# TG 16:0_19:0_18:2

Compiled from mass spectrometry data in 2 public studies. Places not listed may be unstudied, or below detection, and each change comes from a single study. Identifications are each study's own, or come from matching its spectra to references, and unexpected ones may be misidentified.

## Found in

white adipose tissue (Homo sapiens) — 1 study
adrenal gland (Mus musculus) — 1 study
brown adipose tissue (Mus musculus) — 1 study
perigonadal white adipose tissue (Mus musculus) — 1 study